# GOLGA8F Putative golgin subfamily A member 8F/8G in Homo sapiens

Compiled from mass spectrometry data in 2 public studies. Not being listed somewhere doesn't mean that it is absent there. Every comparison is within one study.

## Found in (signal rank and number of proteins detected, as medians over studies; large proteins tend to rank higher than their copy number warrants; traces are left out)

* temporal lobe  no. 660 of 3800 (1 study)
* prostate  no. 620 of 2500 (1 study)
* parietal cortex  no. 900 of 3700 (1 study)
* endometrium  no. 1400 of 4000 (1 study)

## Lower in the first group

* heat shock (2 h recovery) vs mock shock — NP-40-soluble proteins of human K562 cells — 1.4× (n=3)